G5E5V1, Ig-like domain-containing protein, Bos taurus

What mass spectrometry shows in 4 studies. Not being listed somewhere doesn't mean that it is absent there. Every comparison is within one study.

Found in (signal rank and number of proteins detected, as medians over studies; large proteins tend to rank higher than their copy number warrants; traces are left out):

- blood plasma — rank 18 of 180 (1 study)
- milk somatic cells — rank 110 of 1500 (1 study)

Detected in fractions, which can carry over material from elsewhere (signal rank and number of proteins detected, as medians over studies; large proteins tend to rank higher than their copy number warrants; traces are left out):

- milk, extracellular vesicles — rank 39 of 490 (1 study)
- uterine fluid, extracellular vesicles — rank 180 of 2100 (1 study)